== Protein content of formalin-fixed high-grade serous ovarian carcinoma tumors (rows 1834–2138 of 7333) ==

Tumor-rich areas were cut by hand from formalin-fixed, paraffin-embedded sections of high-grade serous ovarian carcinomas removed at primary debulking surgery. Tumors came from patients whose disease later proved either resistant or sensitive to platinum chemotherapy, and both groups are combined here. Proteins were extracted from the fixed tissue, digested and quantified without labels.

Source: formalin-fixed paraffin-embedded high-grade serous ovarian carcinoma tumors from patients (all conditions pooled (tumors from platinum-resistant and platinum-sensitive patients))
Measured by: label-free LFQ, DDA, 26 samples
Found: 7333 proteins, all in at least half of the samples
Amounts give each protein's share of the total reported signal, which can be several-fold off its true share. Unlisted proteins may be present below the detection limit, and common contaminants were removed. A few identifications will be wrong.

rank	gene	description	abundance (ppm)	detected_in
1834	GMPPA	Mannose-1-phosphate guanylyltransferase regulatory subunit alpha	69	26/26
1835	NPLOC4	Nuclear protein localization protein 4 homolog	69	26/26
1836	EIF2B4	Translation initiation factor eIF2B subunit delta	69	26/26
1837	RANBP3	Ran-binding protein 3	69	26/26
1838	CD44	CD44 antigen	68	26/26
1839	SQSTM1	Sequestosome-1	68	26/26
1840	CTPS1	CTP synthase 1	68	26/26
1841	ARL8B	ADP-ribosylation factor-like protein 8B	68	26/26
1842	ARHGEF1	Rho guanine nucleotide exchange factor 1	68	26/26
1843	TJP2	Tight junction protein 2	68	26/26
1844	CZIB	CXXC motif containing zinc binding protein	68	26/26
1845	GIGYF2	GRB10-interacting GYF protein 2	68	26/26
1846	ERMP1	Endoplasmic reticulum metallopeptidase 1	68	26/26
1847	GEMIN5	Gem-associated protein 5	67	26/26
1848	SSR1	Translocon-associated protein subunit alpha	67	26/26
1849	PPIH	Peptidyl-prolyl cis-trans isomerase H	67	26/26
1850	ISOC1	Isochorismatase domain-containing protein 1	67	26/26
1851	STXBP2	Syntaxin-binding protein 2	67	26/26
1852	CTSA	Lysosomal protective protein	67	26/26
1853	WASF2	Actin-binding protein WASF2	67	26/26
1854	AOC3	Amine oxidase [copper-containing] 3	67	26/26
1855	PBXIP1	Pre-B-cell leukemia transcription factor-interacting protein 1	67	26/26
1856	G3BP2	Ras GTPase-activating protein-binding protein 2	67	26/26
1857	PITPNB	Phosphatidylinositol transfer protein beta isoform	67	26/26
1858	FARP1	FERM, ARHGEF and pleckstrin domain-containing protein 1	66	26/26
1859	LBR	Delta(14)-sterol reductase LBR	66	26/26
1860	DDX18	ATP-dependent RNA helicase DDX18	66	26/26
1861	SIN3A	Paired amphipathic helix protein Sin3a	66	26/26
1862	CDC73	Parafibromin	66	26/26
1863	CLUH	Clustered mitochondria homolog	66	26/26
1864	DYNC1LI2	Cytoplasmic dynein 1 light intermediate chain 2	66	26/26
1865	MNDA	Myeloid cell nuclear differentiation antigen	66	26/26
1866	DAZAP1	DAZ-associated protein 1	66	26/26
1867	PPP1R2/PPP1R2B	Protein phosphatase inhibitor 2	66	26/26
1868	CTSC	Dipeptidyl peptidase 1	66	26/26
1869	POGZ	Pogo transposable element with ZNF domain	66	26/26
1870	TUBA1B	Tubulin alpha-1B chain	66	26/26
1871	TTR	Transthyretin	66	26/26
1872	COMP	Cartilage oligomeric matrix protein	66	26/26
1873	LSM3	U6 snRNA-associated Sm-like protein LSm3	66	26/26
1874	PTK2	Focal adhesion kinase 1	66	26/26
1875	TMED4	Transmembrane emp24 domain-containing protein 4	66	26/26
1876	NFKB2	Nuclear factor NF-kappa-B p100 subunit	65	26/26
1877	MTOR	Serine/threonine-protein kinase mTOR	65	26/26
1878	TMA7	Translation machinery-associated protein 7	65	26/26
1879	MIA3	Transport and Golgi organization protein 1 homolog	65	26/26
1880	LAMP2	Lysosome-associated membrane glycoprotein 2	65	26/26
1881	EML2	Echinoderm microtubule-associated protein-like 2	65	26/26
1882	CMAS	N-acylneuraminate cytidylyltransferase	65	26/26
1883	CSK	Tyrosine-protein kinase CSK	65	26/26
1884	TSPO	Translocator protein	65	26/26
1885	CYB5A	Cytochrome b5	65	26/26
1886	F11R	Junctional adhesion molecule A	65	26/26
1887	CPSF1	Cleavage and polyadenylation specificity factor subunit 1	65	26/26
1888	BTF3	Transcription factor BTF3	65	26/26
1889	LPCAT2	Lysophosphatidylcholine acyltransferase 2	65	26/26
1890	EBNA1BP2	Probable rRNA-processing protein EBP2	65	26/26
1891	TIMM44	Mitochondrial import inner membrane translocase subunit TIM44	65	26/26
1892	PDCD10	Programmed cell death protein 10	65	26/26
1893	ATP1B3	Sodium/potassium-transporting ATPase subunit beta-3	64	26/26
1894	ITGB4	Integrin beta-4	64	26/26
1895	STX12	Syntaxin-12	64	26/26
1896	HSD17B11	Estradiol 17-beta-dehydrogenase 11	64	26/26
1897	GOLGB1	Golgin subfamily B member 1	64	26/26
1898	MDP1	Magnesium-dependent phosphatase 1	64	26/26
1899	VPS13C	Intermembrane lipid transfer protein VPS13C	64	26/26
1900	PDE12	2',5'-phosphodiesterase 12	64	26/26
1901	SELENOH	Selenoprotein H	64	26/26
1902	PAIP1	Polyadenylate-binding protein-interacting protein 1	64	26/26
1903	THBS3	Thrombospondin-3	64	26/26
1904	EIF1	Eukaryotic translation initiation factor 1	64	26/26
1905	TMT1A	Thiol S-methyltransferase TMT1A	64	26/26
1906	ATP6V1H	V-type proton ATPase subunit H	64	26/26
1907	UROD	Uroporphyrinogen decarboxylase	64	26/26
1908	NUP107	Nuclear pore complex protein Nup107	64	26/26
1909	DCTN3	Dynactin subunit 3	64	26/26
1910	C5	Complement C5	63	26/26
1911	PRKCD	Protein kinase C delta type	63	26/26
1912	PPIL1	Peptidyl-prolyl cis-trans isomerase-like 1	63	26/26
1913	ABCF3	ATP-binding cassette sub-family F member 3	63	26/26
1914	HEATR1	HEAT repeat-containing protein 1	63	26/26
1915	OGN	Mimecan	63	26/26
1916	CWC15	Spliceosome-associated protein CWC15 homolog	63	26/26
1917	DENR	Density-regulated protein	63	26/26
1918	HBG1	Hemoglobin subunit gamma-1	63	26/26
1919	CRKL	Crk-like protein	63	26/26
1920	NADK2	NAD kinase 2, mitochondrial	63	26/26
1921	ATOX1	Copper transport protein ATOX1	63	26/26
1922	PITPNA	Phosphatidylinositol transfer protein alpha isoform	63	26/26
1923	PYCARD	Apoptosis-associated speck-like protein containing a CARD	63	26/26
1924	TIMM13	Mitochondrial import inner membrane translocase subunit Tim13	63	26/26
1925	FMR1	Fragile X messenger ribonucleoprotein 1	63	26/26
1926	CROCC	Rootletin	63	26/26
1927	DDX54	ATP-dependent RNA helicase DDX54	63	26/26
1928	TRIR	Telomerase RNA component interacting RNase	63	26/26
1929	TOP2A	DNA topoisomerase 2-alpha	63	26/26
1930	SPCS3	Signal peptidase complex subunit 3	63	26/26
1931	PLPBP	Pyridoxal phosphate homeostasis protein	63	26/26
1932	STT3B	Dolichyl-diphosphooligosaccharide--protein glycosyltransferase subunit STT3B	63	26/26
1933	NUDCD1	NudC domain-containing protein 1	63	26/26
1934	ACOX1	Peroxisomal acyl-coenzyme A oxidase 1	63	26/26
1935	DBT	Lipoamide acyltransferase component of branched-chain alpha-keto acid dehydrogenase complex, mitochondrial	63	26/26
1936	PYCR2	Pyrroline-5-carboxylate reductase 2	63	26/26
1937	UBE2D3	Ubiquitin-conjugating enzyme E2 D3	62	26/26
1938	TNFAIP2	Tumor necrosis factor alpha-induced protein 2	62	26/26
1939	ARID1A	AT-rich interactive domain-containing protein 1A	62	26/26
1940	PRPSAP2	Phosphoribosyl pyrophosphate synthase-associated protein 2	62	26/26
1941	DCTPP1	dCTP pyrophosphatase 1	62	26/26
1942	RAD23A	UV excision repair protein RAD23 homolog A	62	26/26
1943	INPPL1	Phosphatidylinositol 3,4,5-trisphosphate 5-phosphatase 2	62	26/26
1944	IKBIP	Inhibitor of nuclear factor kappa-B kinase-interacting protein	62	26/26
1945	UBA3	NEDD8-activating enzyme E1 catalytic subunit	62	26/26
1946	PUM1	Pumilio homolog 1	62	26/26
1947	SHMT1	Serine hydroxymethyltransferase, cytosolic	62	26/26
1948	TRMT112	Multifunctional methyltransferase subunit TRM112-like protein	62	26/26
1949	PPP2R2A	Serine/threonine-protein phosphatase 2A 55 kDa regulatory subunit B alpha isoform	62	26/26
1950	M0QYT0	RRM domain-containing protein	62	26/26
1951	LSM4	U6 snRNA-associated Sm-like protein LSm4	62	26/26
1952	STK24	Serine/threonine-protein kinase 24	62	26/26
1953	PRRC1	Protein PRRC1	61	26/26
1954	ADD3	Gamma-adducin	61	26/26
1955	SRM	Spermidine synthase	61	26/26
1956	GPNMB	Transmembrane glycoprotein NMB	61	26/26
1957	DOCK7	Dedicator of cytokinesis protein 7	61	26/26
1958	RPS6KA3	Ribosomal protein S6 kinase alpha-3	61	26/26
1959	NUP54	Nucleoporin p54	61	26/26
1960	SPCS2	Signal peptidase complex subunit 2	61	26/26
1961	CDC42BPB	Serine/threonine-protein kinase MRCK beta	61	26/26
1962	GNAI3	Guanine nucleotide-binding protein G(i) subunit alpha-3	61	26/26
1963	STAG2	Cohesin subunit SA-2	61	26/26
1964	ARHGAP4	Rho GTPase-activating protein 4	61	26/26
1965	PSMD10	26S proteasome non-ATPase regulatory subunit 10	61	26/26
1966	LIG3	DNA ligase 3	61	26/26
1967	PCCB	Propionyl-CoA carboxylase beta chain, mitochondrial	61	26/26
1968	GLS	Glutaminase kidney isoform, mitochondrial	61	26/26
1969	SRSF10	Serine/arginine-rich splicing factor 10	61	26/26
1970	SMARCC1	SWI/SNF complex subunit SMARCC1	61	26/26
1971	MIX23	Protein MIX23	61	26/26
1972	EVPL	Envoplakin	61	26/26
1973	FABP3	Fatty acid-binding protein, heart	61	26/26
1974	CPVL	Probable serine carboxypeptidase CPVL	61	26/26
1975	GIPC1	PDZ domain-containing protein GIPC1	61	26/26
1976	MOB1A	MOB kinase activator 1A	61	26/26
1977	TNPO3	Transportin-3	61	26/26
1978	CNPY3	Protein canopy homolog 3	60	26/26
1979	GLB1	Beta-galactosidase	60	26/26
1980	CRTAP	Cartilage-associated protein	60	26/26
1981	POLR2H	DNA-directed RNA polymerases I, II, and III subunit RPABC3	60	26/26
1982	UBE2K	Ubiquitin-conjugating enzyme E2 K	60	26/26
1983	PSME3	Proteasome activator complex subunit 3	60	26/26
1984	CTHRC1	Collagen triple helix repeat-containing protein 1	60	26/26
1985	DCPS	m7GpppX diphosphatase	60	26/26
1986	OGT	UDP-N-acetylglucosamine--peptide N-acetylglucosaminyltransferase 110 kDa subunit	60	26/26
1987	THEM6	Protein THEM6	60	25/26
1988	BRD4	Bromodomain-containing protein 4	60	26/26
1989	FN3KRP	Ketosamine-3-kinase	60	26/26
1990	FHL1	Four and a half LIM domains protein 1	60	26/26
1991	M6PR	Cation-dependent mannose-6-phosphate receptor	60	26/26
1992	GBF1	Golgi-specific brefeldin A-resistance guanine nucleotide exchange factor 1	60	26/26
1993	PTBP3	Polypyrimidine tract-binding protein 3	60	26/26
1994	EPB41L1	Band 4.1-like protein 1	60	26/26
1995	BLTP3A	Bridge-like lipid transfer protein family member 3A	60	21/26
1996	TARS2	Threonine--tRNA ligase, mitochondrial	60	26/26
1997	TP53RK	EKC/KEOPS complex subunit TP53RK	60	26/26
1998	NDUFA10	NADH dehydrogenase [ubiquinone] 1 alpha subcomplex subunit 10, mitochondrial	60	26/26
1999	ACY1	Aminoacylase-1	60	26/26
2000	SPAG9	C-Jun-amino-terminal kinase-interacting protein 4	60	26/26
2001	IRGQ	Immunity-related GTPase family Q protein	60	26/26
2002	ITGB5	Integrin beta-5	60	26/26
2003	AKAP9	A-kinase anchor protein 9	60	26/26
2004	TEX10	Testis-expressed protein 10	60	26/26
2005	DAD1	Dolichyl-diphosphooligosaccharide--protein glycosyltransferase subunit DAD1	59	26/26
2006	EPS15L1	Epidermal growth factor receptor substrate 15-like 1	59	26/26
2007	DHX30	ATP-dependent RNA helicase DHX30	59	26/26
2008	PGAM5	Serine/threonine-protein phosphatase PGAM5, mitochondrial	59	26/26
2009	GLUL	Glutamine synthetase	59	26/26
2010	UBXN1	UBX domain-containing protein 1	59	26/26
2011	PRPF4	U4/U6 small nuclear ribonucleoprotein Prp4	59	26/26
2012	ORM2	Alpha-1-acid glycoprotein 2	59	26/26
2013	COL5A1	Collagen alpha-1(V) chain	59	26/26
2014	TM9SF4	Transmembrane 9 superfamily member 4	59	26/26
2015	RAB4A	Ras-related protein Rab-4A	59	26/26
2016	FHL3	Four and a half LIM domains protein 3	59	26/26
2017	SPTLC1	Serine palmitoyltransferase 1	59	26/26
2018	REEP5	Receptor expression-enhancing protein 5	59	26/26
2019	RUFY1	RUN and FYVE domain-containing protein 1	59	26/26
2020	IGLV3-9	Immunoglobulin lambda variable 3-9	59	26/26
2021	DDX10	Probable ATP-dependent RNA helicase DDX10	59	26/26
2022	APOD	Apolipoprotein D	59	26/26
2023	POFUT1	GDP-fucose protein O-fucosyltransferase 1	59	26/26
2024	AGK	Acylglycerol kinase, mitochondrial	59	26/26
2025	RMDN3	Regulator of microtubule dynamics protein 3	58	26/26
2026	ACOT1/ACOT2	Acyl-coenzyme A thioesterase 1	58	26/26
2027	NDUFS2	NADH dehydrogenase [ubiquinone] iron-sulfur protein 2, mitochondrial	58	26/26
2028	SF3B5	Splicing factor 3B subunit 5	58	26/26
2029	BOP1	Ribosome biogenesis protein BOP1	58	26/26
2030	RPRD2	Regulation of nuclear pre-mRNA domain-containing protein 2	58	26/26
2031	QKI	KH domain-containing RNA-binding protein QKI	58	26/26
2032	LARP7	La-related protein 7	58	26/26
2033	MARK2	Serine/threonine-protein kinase MARK2	58	26/26
2034	PTGES2	Prostaglandin E synthase 2	58	26/26
2035	CAB39	Calcium-binding protein 39	58	26/26
2036	ACOT7	Cytosolic acyl coenzyme A thioester hydrolase	58	26/26
2037	C8orf82	UPF0598 protein C8orf82	58	26/26
2038	RELA	RELA protein	58	26/26
2039	SLK	STE20-like serine/threonine-protein kinase	58	26/26
2040	VBP1	Prefoldin subunit 3	58	26/26
2041	SNTB2	Beta-2-syntrophin	58	26/26
2042	CISD1	CDGSH iron-sulfur domain-containing protein 1	58	26/26
2043	MAGT1	Dolichyl-diphosphooligosaccharide--protein glycosyltransferase subunit MAGT1	58	26/26
2044	ADK	Adenosine kinase	58	26/26
2045	EIF2B2	Translation initiation factor eIF2B subunit beta	58	26/26
2046	GRN	Progranulin	58	26/26
2047	SMARCD2	SWI/SNF-related matrix-associated actin-dependent regulator of chromatin subfamily D member 2	58	26/26
2048	SYK	Tyrosine-protein kinase SYK	58	26/26
2049	MX2	Interferon-induced GTP-binding protein Mx2	58	26/26
2050	CHORDC1	Cysteine and histidine-rich domain-containing protein 1	58	26/26
2051	PFDN1	Prefoldin subunit 1	58	26/26
2052	ATP6V1G1	V-type proton ATPase subunit G 1	58	26/26
2053	MGMT	Methylated-DNA--protein-cysteine methyltransferase	58	26/26
2054	WDR12	Ribosome biogenesis protein WDR12	58	26/26
2055	MMS19	MMS19 nucleotide excision repair protein homolog	58	26/26
2056	MTHFD1L	Monofunctional C1-tetrahydrofolate synthase, mitochondrial	57	26/26
2057	NUP88	Nuclear pore complex protein Nup88	57	26/26
2058	YTHDF2	YTH domain-containing family protein 2	57	26/26
2059	WDR82	WD repeat-containing protein 82	57	26/26
2060	YME1L1	ATP-dependent zinc metalloprotease YME1L1	57	26/26
2061	SNX9	Sorting nexin-9	57	26/26
2062	SKIC2	Superkiller complex protein 2	57	26/26
2063	TBL3	Transducin beta-like protein 3	57	26/26
2064	ABCD3	ATP-binding cassette sub-family D member 3	57	26/26
2065	COPS6	COP9 signalosome complex subunit 6	57	26/26
2066	CIRBP	Cold-inducible RNA-binding protein	57	26/26
2067	ZC3H15	Zinc finger CCCH domain-containing protein 15	57	26/26
2068	TOMM20	Mitochondrial import receptor subunit TOM20 homolog	57	26/26
2069	ITGAM	Integrin alpha-M	57	26/26
2070	IRF9	Interferon regulatory factor 9	57	26/26
2071	CAVIN3	Caveolae-associated protein 3	56	26/26
2072	FKBP8	Peptidyl-prolyl cis-trans isomerase FKBP8	56	26/26
2073	IGKV1-5	Immunoglobulin kappa variable 1-5	56	26/26
2074	GBP2	Guanylate-binding protein 2	56	26/26
2075	NFS1	Cysteine desulfurase	56	26/26
2076	RAB18	Ras-related protein Rab-18	56	26/26
2077	OSGEP	tRNA N6-adenosine threonylcarbamoyltransferase	56	26/26
2078	MRPL14	Large ribosomal subunit protein uL14m	56	26/26
2079	DPP7	Dipeptidyl peptidase 2	56	26/26
2080	PRKCI	Protein kinase C iota type	56	25/26
2081	DGLUCY	D-glutamate cyclase, mitochondrial	56	26/26
2082	NID1	Nidogen-1	56	26/26
2083	GGH	Gamma-glutamyl hydrolase	56	26/26
2084	ATXN10	Ataxin-10	56	26/26
2085	DPT	Dermatopontin	56	26/26
2086	RNASET2	Ribonuclease T2	56	26/26
2087	NLN	Neurolysin, mitochondrial	56	26/26
2088	USP47	Ubiquitin carboxyl-terminal hydrolase 47	56	26/26
2089	WNK1	Serine/threonine-protein kinase WNK1	56	26/26
2090	BROX	BRO1 domain-containing protein BROX	55	26/26
2091	SLC25A22	Mitochondrial glutamate carrier 1	55	26/26
2092	GAR1	H/ACA ribonucleoprotein complex subunit 1	55	25/26
2093	CDK5RAP3	CDK5 regulatory subunit-associated protein 3	55	26/26
2094	LSM8	U6 snRNA-associated Sm-like protein LSm8	55	26/26
2095	RRM2	Ribonucleoside-diphosphate reductase subunit M2	55	26/26
2096	ADRM1	Proteasomal ubiquitin receptor ADRM1	55	26/26
2097	KLC4	Kinesin light chain 4	55	26/26
2098	TM9SF3	Transmembrane 9 superfamily member 3	55	26/26
2099	SURF4	Surfeit locus protein 4	55	26/26
2100	THOC6	THO complex subunit 6	55	26/26
2101	NCBP1	Nuclear cap-binding protein subunit 1	55	26/26
2102	KGD4	Alpha-ketoglutarate dehydrogenase component 4	55	26/26
2103	RAB5B	Ras-related protein Rab-5B	55	26/26
2104	RHEB	GTP-binding protein Rheb	55	26/26
2105	RNPS1	RNA-binding protein with serine-rich domain 1	55	26/26
2106	GYG1	Glycogenin-1	55	26/26
2107	PIN4	Peptidyl-prolyl cis-trans isomerase NIMA-interacting 4	54	26/26
2108	HTATSF1	17S U2 SnRNP complex component HTATSF1	54	26/26
2109	RDH11	Retinol dehydrogenase 11	54	26/26
2110	OLFML3	Olfactomedin-like protein 3	54	26/26
2111	OSTF1	Osteoclast-stimulating factor 1	54	26/26
2112	WDR77	Methylosome protein WDR77	54	26/26
2113	KDM1A	Lysine-specific histone demethylase 1A	54	26/26
2114	UBE2V2	Ubiquitin-conjugating enzyme E2 variant 2	54	26/26
2115	OGFR	Opioid growth factor receptor	54	26/26
2116	SLFN5	Schlafen family member 5	54	26/26
2117	NHLRC2	NHL repeat-containing protein 2	54	26/26
2118	BIRC6	Dual E2 ubiquitin-conjugating enzyme/E3 ubiquitin-protein ligase BIRC6	54	26/26
2119	GPX4	Phospholipid hydroperoxide glutathione peroxidase GPX4	54	26/26
2120	ITPR2	Inositol 1,4,5-trisphosphate-gated calcium channel ITPR2	54	26/26
2121	TRIP6	Thyroid receptor-interacting protein 6	54	26/26
2122	ATP6V0D1	V-type proton ATPase subunit d 1	54	26/26
2123	TBCC	Tubulin-specific chaperone C	54	26/26
2124	SPARC	SPARC	53	26/26
2125	SNAP23	Synaptosomal-associated protein 23	53	26/26
2126	TIMM50	Mitochondrial import inner membrane translocase subunit TIM50	53	26/26
2127	HMG20B	SWI/SNF-related matrix-associated actin-dependent regulator of chromatin subfamily E member 1-related	53	26/26
2128	BCKDHA	2-oxoisovalerate dehydrogenase subunit alpha, mitochondrial	53	26/26
2129	TXNRD2	Thioredoxin reductase 2, mitochondrial	53	26/26
2130	TAX1BP3	Tax1-binding protein 3	53	26/26
2131	TBC1D9B	TBC1 domain family member 9B	53	26/26
2132	SYNRG	Synergin gamma	53	26/26
2133	DIS3	Exosome complex exonuclease RRP44	53	26/26
2134	TRIM9	E3 ubiquitin-protein ligase TRIM9	53	26/26
2135	MBOAT7	Membrane-bound acylglycerophosphatidylinositol O-acyltransferase MBOAT7	53	26/26
2136	UBA5	Ubiquitin-like modifier-activating enzyme 5	53	26/26
2137	NFKB1	Nuclear factor NF-kappa-B p105 subunit	53	26/26
2138	DHRS4	Dehydrogenase/reductase SDR family member 4	53	26/26